## Plasmodium falciparum PF13_0023 – Probable DNA-directed RNA polymerase II subunit RPB11 [Q8IER7]

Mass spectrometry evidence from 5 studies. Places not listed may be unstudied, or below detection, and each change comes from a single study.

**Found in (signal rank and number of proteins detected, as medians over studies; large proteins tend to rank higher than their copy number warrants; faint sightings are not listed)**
cultured cells [#750 of 3800 (2 studies, 540 to 950)]
asexual blood stage (Plasmodium falciparum with Homo sapiens) [#930 of 5900 (1 study)]
gametocytes [#990 of 3300 (2 studies, 720 to 1200)]

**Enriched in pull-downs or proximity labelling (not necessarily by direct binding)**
PfSAMS-GFP-BirA pull-down vs wild-type NF54 control pull-down, in streptavidin pull-downs from schizont-stage Plasmodium falciparum NF54 parasites cultured in human erythrocytes: quantified only in PfSAMS BioID (n=3)